Metabolite changes in human HT1080 cells after 2 h of the GPX4 inhibitor RSL3

RSL3 is a widely used covalent inhibitor of glutathione peroxidase 4 (GPX4), the selenoenzyme that reduces lipid hydroperoxides; inhibiting it induces ferroptosis. HT1080 fibrosarcoma cells were treated with 10 µM RSL3 or DMSO vehicle for 2 hours. Cellular metabolites were then measured by reversed-phase LC-MS in negative mode.

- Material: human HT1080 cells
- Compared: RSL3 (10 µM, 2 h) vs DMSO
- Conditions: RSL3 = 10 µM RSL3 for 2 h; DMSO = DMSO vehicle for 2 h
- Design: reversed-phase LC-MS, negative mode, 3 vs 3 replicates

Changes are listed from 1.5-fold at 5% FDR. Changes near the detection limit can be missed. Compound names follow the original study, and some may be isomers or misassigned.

Of 71 compounds compared, 5 were higher and 13 lower in “RSL3” than in “DMSO”.

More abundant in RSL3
Name	Fold
Inosine	4.9-fold
Uridine	2.9-fold
Guanosine	2.8-fold
CDP	1.7-fold
Pyruvic acid	1.5-fold

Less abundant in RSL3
Molecule	Fold
N-Carbamoylaspartic acid	18-fold
FGAR	6.2-fold
Glycerol 3-phosphate	2.8-fold
Indole-3-carboxylic acid	2.1-fold
Fructose 1,6-bisphosphate	2.1-fold
Octulose bisphosphate	2.1-fold
dCTP	2-fold
Glucose 1-phosphate	2-fold
dTTP	1.9-fold
6-Phosphogluconic acid	1.8-fold
UTP	1.8-fold
dATP	1.7-fold
Ribose phosphate	1.5-fold

N-carbamoylaspartate drops sharply, followed by the purine intermediate FGAR, so de novo nucleotide synthesis intermediates show the largest declines. Nucleosides such as inosine, uridine and guanosine accumulate. Glycerol 3-phosphate, fructose 1,6-bisphosphate and dNTPs are lower; RSL3 can also react with other selenocysteine and cysteine proteins, so some changes may not stem from GPX4.